Glycine max GLYMA_10G151200 (60S ribosomal protein L22-2)

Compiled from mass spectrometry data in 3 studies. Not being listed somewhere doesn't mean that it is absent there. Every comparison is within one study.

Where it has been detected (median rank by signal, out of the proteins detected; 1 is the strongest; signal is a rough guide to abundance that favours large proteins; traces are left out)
- leaf	no. 800 of 7200 (1 study)
- root	no. 1800 of 5500 (1 study)
- radicle	no. 1600 of 3100 (1 study)